== Bos taurus SF1 Splicing factor 1 ==

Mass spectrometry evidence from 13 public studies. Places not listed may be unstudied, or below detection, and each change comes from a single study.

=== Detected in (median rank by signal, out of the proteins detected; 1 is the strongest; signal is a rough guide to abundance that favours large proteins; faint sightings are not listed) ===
• granulosa cells: no. 1000 of 4100 (1 study)
• testis: no. 1100 of 4400 (1 study)
• blastocyst: no. 830 of 2200 (2 studies, 450 to 1200)
• anterior pituitary: no. 1200 of 3800 (1 study)
• endometrial epithelial cells: no. 820 of 1700 (1 study)
• corpus luteum: no. 1000 of 1700 (1 study)
• rumen epithelium: no. 1400 of 3000 (1 study)
• MDBK cells (Bos taurus with Caprine alphaherpesvirus 1): no. 1400 of 3100 (1 study)
• cumulus cells: no. 1200 of 2100 (1 study)
• MDBK cells: no. 1500 of 3100 (1 study)
• arcuate nucleus: no. 3000 of 4300 (1 study)
• kidney: no. 3400 of 5200 (1 study)

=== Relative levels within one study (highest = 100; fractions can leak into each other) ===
• endometrium decellularized extracellular matrix 100, oviduct decellularized extracellular matrix 97, ovarian medulla decellularized extracellular matrix 51, ovarian cortex decellularized extracellular matrix 44